# pud-4 Protein Up-regulated in Daf-2(Gf), Caenorhabditis elegans

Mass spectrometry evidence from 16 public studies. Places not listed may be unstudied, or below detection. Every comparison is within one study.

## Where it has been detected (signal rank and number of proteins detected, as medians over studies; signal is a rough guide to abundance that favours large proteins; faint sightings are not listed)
* dauer larva [rank 490 of 3100 (1 study)]
* larva [rank 530 of 3300 (1 study)]
* whole body [rank 1400 of 4900 (4 studies, 330 to 1600)]
* whole animal [rank 1600 of 4100 (2 studies, 1100 to 2000)]
* intestine [rank 1100 of 2100 (1 study)]
* gonad [rank 1300 of 2500 (1 study)]
* L4 larva [rank 1100 of 1700 (1 study)]
* whole organism [rank 2400 of 4500 (4 studies, 810 to 2600)]

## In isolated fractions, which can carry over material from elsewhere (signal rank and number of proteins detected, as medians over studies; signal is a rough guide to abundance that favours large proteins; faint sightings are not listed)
* whole animal, polysomes [rank 820 of 2900 (1 study)]
* whole animal, insoluble fraction [rank 1200 of 3900 (1 study)]

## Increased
* whole adult C. elegans worms; daf-2(e1370) vs wild type, both at day 15 of adulthood: quantified only in daf-2 day 15 (n=4)
* 1-day-old adult Caenorhabditis elegans wild-type worms; cisplatin (300 ug/ml, 6 h) vs untreated: 3.2-fold (n=4)

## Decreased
* whole L1 larvae of Caenorhabditis elegans; lin-52(n771) mutant vs wild type, both mock-treated: 2.1-fold (n=5)
* whole L1 larvae of Caenorhabditis elegans (wild type N2); UV-B (60 mJ/cm2, 6 h) vs mock treatment: 81-fold (n=5)
* whole L1 larvae of Caenorhabditis elegans lin-52(n771) mutants; UV-B (60 mJ/cm2, 6 h) vs mock treatment: 75-fold (n=5)
* insoluble protein aggregates from Caenorhabditis elegans; day 6 vs day 0, wild type: quantified only in wt D0 (n=3)
* whole Caenorhabditis elegans worms; ufd-3 mutant vs wild type: 1.6-fold (n=3)
* whole adult C. elegans worms; day 5 vs day 1 of adulthood, wild type: 2.3-fold (n=4)
* whole adult C. elegans worms; day 15 vs day 1 of adulthood, wild type: quantified only in WT day 1 (n=4)
* whole adult Caenorhabditis elegans worms fed E. coli HT115; adult day 12 vs adult day 2, both control RNAi: 3.1-fold (n=5)
* young adult Caenorhabditis elegans worms; vhl-1(ok161) mutant vs wild type: 34-fold (n=3)

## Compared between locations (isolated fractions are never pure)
* Caenorhabditis elegans; gonad vs intestine, tissue pooled from five worms: 11-fold lower (n=4)
* Caenorhabditis elegans; gonad vs intestine: 7-fold lower (n=3)